**H1 histone family, member X (h1-10), Danio rerio**

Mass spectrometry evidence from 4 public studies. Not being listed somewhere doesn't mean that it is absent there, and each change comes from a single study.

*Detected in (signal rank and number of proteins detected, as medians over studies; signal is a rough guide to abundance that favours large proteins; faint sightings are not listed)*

- larva — no. 380 of 6000 (1 study)
- sperm — no. 420 of 4700 (1 study)
- PAC2 cells — no. 620 of 6400 (1 study)
- liver — no. 1200 of 5200 (1 study)